Title: CACNA2D1 – Calcium voltage-gated channel auxiliary subunit alpha2delta 1, Bos taurus

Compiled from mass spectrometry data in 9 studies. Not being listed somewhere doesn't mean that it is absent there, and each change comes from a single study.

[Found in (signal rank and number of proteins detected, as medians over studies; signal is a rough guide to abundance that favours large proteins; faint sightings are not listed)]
  arcuate nucleus [no. 230 of 4300 (1 study)]
  cerebral cortex [no. 230 of 1200 (1 study)]
  skeletal muscle [no. 310 of 940 (1 study)]
  longissimus thoracis muscle [no. 300 of 600 (1 study)]
  myoblasts [no. 1700 of 4800 (1 study)]
  testis [no. 1900 of 4400 (1 study)]
  anterior pituitary [no. 1900 of 3800 (1 study)]

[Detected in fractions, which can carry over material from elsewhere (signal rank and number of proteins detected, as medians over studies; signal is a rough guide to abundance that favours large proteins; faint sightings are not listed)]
  uterine fluid, extracellular vesicles [no. 290 of 1200 (1 study)]
  rod outer segments, membranes [no. 760 of 2900 (1 study)]

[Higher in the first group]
  conventional differentiation medium vs undifferentiated myoblasts in myoblast medium — primary bovine myoblast lines derived from skeletal muscle and expanded in culture — 2.3× (n=2)